Title: daxx – Death domain-associated protein 6 in Xenopus laevis

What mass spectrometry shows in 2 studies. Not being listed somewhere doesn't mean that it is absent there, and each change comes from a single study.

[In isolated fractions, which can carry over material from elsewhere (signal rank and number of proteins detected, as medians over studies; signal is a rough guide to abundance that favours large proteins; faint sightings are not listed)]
egg extract, chromatin [#85 of 1100 (2 studies, 70 to 100)]

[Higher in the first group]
chromatin-bound proteins from sperm chromatin incubated in Xenopus laevis egg extract; UV-C (2000 J/m2) treated vs untreated sperm chromatin, both in mock-depleted extract: 1.5x (n=4)

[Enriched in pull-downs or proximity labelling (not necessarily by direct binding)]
antibody pull-downs from Xenopus laevis egg extract; SCAI-N antibody pull-down vs control IgG: quantified only in SCAI-N (n=4)